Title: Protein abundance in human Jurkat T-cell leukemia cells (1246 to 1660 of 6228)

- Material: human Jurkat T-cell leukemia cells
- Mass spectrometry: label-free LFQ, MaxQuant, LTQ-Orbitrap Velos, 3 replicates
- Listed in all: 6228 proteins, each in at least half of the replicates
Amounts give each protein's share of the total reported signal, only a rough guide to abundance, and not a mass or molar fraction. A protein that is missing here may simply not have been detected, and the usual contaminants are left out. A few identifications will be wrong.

Rank	Gene name	Share (ppm)
1246	SEC23A	190
1247	ELP2	190
1248	NCAPG	190
1249	FHL1	190
1250	GLIPR2	180
1251	CUL3	180
1252	HNRNPLL	180
1253	RFC2	180
1254	DNAJC11	180
1255	GCDH	180
1256	PABPC4	180
1257	EPB41L2	180
1258	EPS15L1	180
1259	IK	180
1260	AKAP8L	180
1261	LMNA	180
1262	DRAP1	180
1263	TMED2	180
1264	UNC13D	180
1265	ZMPSTE24	180
1266	PSME3	180
1267	UBA3	180
1268	ATAD2	180
1269	EXOC7	180
1270	SRPK1	180
1271	RPL26	180
1272	PPM1F	180
1273	UBQLN1	180
1274	SSR4	180
1275	GSN	180
1276	DHX29	180
1277	HPCAL1/HPCA	180
1278	BCAS2	180
1279	SEPTIN11	180
1280	ATP6V1E1	180
1281	NUP54	180
1282	UPF2	180
1283	QSOX2	180
1284	YWHAG	180
1285	APOE	180
1286	PSMB5	180
1287	DHX16	180
1288	PLCG2	180
1289	SRSF11	180
1290	DNAJC3	180
1291	AP2M1	180
1292	ACSL3	180
1293	NAPA	180
1294	DHX8	180
1295	GEMIN5	180
1296	NDUFS3	180
1297	TBCD	180
1298	ZRANB2	180
1299	COX4I1	180
1300	DRG1	180
1301	TUBA1C	170
1302	RPL34	170
1303	ITGB2	170
1304	FKBP8	170
1305	HDLBP	170
1306	CD47	170
1307	DDX47	170
1308	SELL	170
1309	RING1	170
1310	RPS28	170
1311	SEC63	170
1312	NOC4L	170
1313	NDRG3	170
1314	CALU	170
1315	ACACA	170
1316	STAT1	170
1317	WDHD1	170
1318	DHCR24	170
1319	DAP3	170
1320	DNAJC7	170
1321	NDUFA8	170
1322	MICAL1	170
1323	ICAM2	170
1324	UBXN7	170
1325	GSK3B	170
1326	CSNK2B	170
1327	LPXN	170
1328	DNAJA3	170
1329	GAK	170
1330	DBNL	170
1331	PES1	170
1332	PSMC3	170
1333	PTPN7	170
1334	EEF1E1	170
1335	RPL36	170
1336	TRIP13	170
1337	CHERP	170
1338	CEP135	170
1339	NT5C2	170
1340	KIF23	170
1341	CNPY3	170
1342	DDX41	170
1343	APPL1	170
1344	STXBP1	170
1345	WDR5	170
1346	SART1	170
1347	NIT1	170
1348	PMPCB	170
1349	PLGRKT	170
1350	BTF3L4	160
1351	RABGAP1	160
1352	NDUFA4	160
1353	RPAP3	160
1354	POGZ	160
1355	PSMD4	160
1356	POLG	160
1357	SERPINB8	160
1358	LANCL2	160
1359	SOD2	160
1360	SF3B4	160
1361	TMA16	160
1362	RPL29	160
1363	SUPT6H	160
1364	TOMM34	160
1365	SNRPB2	160
1366	DR1	160
1367	EFHD2	160
1368	IFT25	160
1369	RUNX1	160
1370	NOC3L	160
1371	EMC1	160
1372	SNX1	160
1373	DIMT1	160
1374	KAT7	160
1375	SEPTIN5	160
1376	RP11-101E13.2-007	160
1377	PRRC1	160
1378	LBR	160
1379	MYG1	160
1380	IKZF1	160
1381	ADNP	160
1382	RPA2	160
1383	TSR1	160
1384	ANXA7	160
1385	SMAD2	160
1386	PNN	160
1387	ACSL4	160
1388	RSL1D1	160
1389	ZC3H11A	160
1390	IPO7	160
1391	TPT1	160
1392	ARF4	160
1393	AGK	160
1394	VPS33B	160
1395	CPSF6	160
1396	LIG1	160
1397	CEBPZ	160
1398	CYFIP2	160
1399	ISG15	160
1400	UQCRFS1/UQCRFS1P1	160
1401	ABCC1	160
1402	SMS	160
1403	ABI1	160
1404	MAT2B	160
1405	XAB2	160
1406	IST1	160
1407	SCCPDH	160
1408	BCLAF1	160
1409	MYO1B	160
1410	UBLCP1	160
1411	EDC3	160
1412	STXBP2	160
1413	LCMT1	160
1414	ADAM10	160
1415	PRKAB1	160
1416	FADS2	160
1417	HDGFL2	160
1418	ROCK2	160
1419	SPTBN2	160
1420	SRSF3	150
1421	ICAM3	150
1422	CBL	150
1423	FUBP3	150
1424	COX7A2	150
1425	RPRD1B	150
1426	RASAL3	150
1427	BMS1	150
1428	CLPP	150
1429	PSMA2	150
1430	LZTFL1	150
1431	HPF1	150
1432	BAG2	150
1433	SMARCE1	150
1434	GNG2	150
1435	RPS24	150
1436	RPL35A	150
1437	COMMD9	150
1438	SRSF10	150
1439	CDC40	150
1440	SUN2	150
1441	EIF4E	150
1442	FAM120A	150
1443	PPP4C	150
1444	H3-7	150
1445	AMPD2	150
1446	PML	150
1447	NIPSNAP2	150
1448	CSRP1	150
1449	DYNC1LI1	150
1450	SCAI	150
1451	PC	150
1452	PPME1	150
1453	ITK	150
1454	PRPSAP2	150
1455	TMED10	150
1456	KIF2C	150
1457	POLR2B	150
1458	PTPN2	150
1459	ABCF1	150
1460	KIF2A	150
1461	CYCS	150
1462	LIG4	150
1463	BCAT1	150
1464	NRBP1	150
1465	IDI1	150
1466	MTHFD2	150
1467	HDDC2	150
1468	PITPNA	150
1469	OGT	150
1470	STAM	150
1471	TASOR2	150
1472	EIF2B1	150
1473	SUZ12	150
1474	CDC23	150
1475	ELP1	150
1476	EIF1	150
1477	PNPT1	150
1478	IVNS1ABP	150
1479	HACD3	150
1480	QRICH1	150
1481	DHCR7	150
1482	LEF1	150
1483	POLB	150
1484	VIRMA	150
1485	EIF3G	150
1486	TXLNA	150
1487	PPP1CB	150
1488	PFDN6	150
1489	TRAF3IP3	140
1490	RPS23	140
1491	IPO4	140
1492	NUP214	140
1493	MRPL12	140
1494	MAGT1	140
1495	VAPA	140
1496	CIAO1	140
1497	EIF2S3/EIF2S3B	140
1498	AATF	140
1499	SLC25A4	140
1500	TKFC	140
1501	THUMPD1	140
1502	CAPNS1	140
1503	RANGAP1	140
1504	HSD17B7	140
1505	TECR	140
1506	NIFK	140
1507	ALKBH5	140
1508	RABGGTA	140
1509	RAB21	140
1510	WDFY1	140
1511	CELF2	140
1512	NCBP2	140
1513	GNE	140
1514	HNRNPH2	140
1515	TRIM33	140
1516	GALE	140
1517	SRRM2	140
1518	NEDD8	140
1519	SEC11A	140
1520	DHX36	140
1521	CPNE3	140
1522	CLPB	140
1523	CPSF2	140
1524	ANO6	140
1525	RPRD1A	140
1526	RPS6KA1	140
1527	LUC7L2/FMC1	140
1528	AP1G1	140
1529	UGP2	140
1530	GIMAP4	140
1531	NFKB1	140
1532	CEP97	140
1533	BAG6	140
1534	ACAA2	140
1535	ADD3	140
1536	DIAPH2	140
1537	LRRC40	140
1538	LSM2	140
1539	ARIH1	140
1540	PRPF3	140
1541	SNU13	140
1542	PSMB9	140
1543	SEPHS1	140
1544	CCDC47	140
1545	NEK9	140
1546	PLK1	140
1547	PPP2R1B	140
1548	PUM1	140
1549	COX5A	140
1550	ATP5PF	140
1551	NSDHL	140
1552	ALDOC	140
1553	LIMK2	140
1554	EIF3H	140
1555	RFC1	140
1556	NAPG	140
1557	ATP5MK	140
1558	PPIL4	130
1559	VCPIP1	130
1560	EIF2AK2	130
1561	GTF3C1	130
1562	COMMD3	130
1563	MORF4L1	130
1564	TTC33	130
1565	SNX5	130
1566	UBA5	130
1567	GBF1	130
1568	EXOC4	130
1569	LAMP2	130
1570	MVD	130
1571	CDC16	130
1572	OGFOD1	130
1573	DARS2	130
1574	PARN	130
1575	RAB2A	130
1576	ESRP1	130
1577	PSMB7	130
1578	IPO11	130
1579	UTP18	130
1580	RPL7L1	130
1581	IAH1	130
1582	DPF2	130
1583	PDIA5	130
1584	PLS1	130
1585	RPL26L1	130
1586	NAGK	130
1587	CORO1C	130
1588	GET4	130
1589	PTGES2	130
1590	PHKG2	130
1591	NCAPH	130
1592	MTDH	130
1593	NDUFA11	130
1594	DDX54	130
1595	EBNA1BP2	130
1596	SUPV3L1	130
1597	TPD52L2	130
1598	CAMK2G	130
1599	GAPVD1	130
1600	NDUFS8	130
1601	CTNNBL1	130
1602	ROCK1	130
1603	RCOR1	130
1604	DYNC1I2	130
1605	GRK3	130
1606	NDUFC2	130
1607	GIMAP5	130
1608	HSP90AB4P	130
1609	BRD4	130
1610	MACROD1	130
1611	ATP6V0D1	130
1612	TMED8	130
1613	ERLEC1	130
1614	ACYP1	130
1615	RAB11B/RAB11A	130
1616	GATD3	130
1617	SGPL1	130
1618	WASHC4	130
1619	SKP1	130
1620	CGGBP1	130
1621	PFDN2	130
1622	GAA	130
1623	BOLA2	130
1624	PDHA1	130
1625	KRR1	130
1626	STMN2	130
1627	UROD	130
1628	MGMT	130
1629	ACSF2	130
1630	MRPS9	130
1631	SRSF7	130
1632	UBE2O	130
1633	PACSIN2	130
1634	DTYMK	130
1635	SRSF4	130
1636	PDPR	120
1637	WAPL	120
1638	PYCR2	120
1639	STAT3	120
1640	EMG1	120
1641	TMED7/TICAM2	120
1642	PUM2	120
1643	ADK	120
1644	CHCHD3	120
1645	ASF1A	120
1646	TXN2	120
1647	IRF2BP1	120
1648	FTO	120
1649	TXNDC12	120
1650	EPHX1	120
1651	CUL1	120
1652	YBX1	120
1653	FAM98B	120
1654	LRRFIP1	120
1655	DOCK10	120
1656	PICALM	120
1657	RAPGEF6	120
1658	CLPTM1L	120
1659	ACBD3	120
1660	PSPH	120